Title: hsp90aa1.1.L, Heat shock protein HSP 90-alpha isoform X1 in Xenopus laevis [A0A8J0TIE7]

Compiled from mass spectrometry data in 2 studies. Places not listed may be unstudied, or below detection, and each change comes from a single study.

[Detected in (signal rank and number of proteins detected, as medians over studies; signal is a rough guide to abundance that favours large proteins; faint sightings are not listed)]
oocytes | #1700 of 5100 (1 study)

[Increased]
dexamethasone (48 h) vs not induced [Xenopus laevis A6-MCI kidney epithelial cells (inducible Multicilin)]: 3.2x (n=3)
dexamethasone (72 h) vs not induced [Xenopus laevis A6-MCI kidney epithelial cells (inducible Multicilin)]: 3.1x (n=3)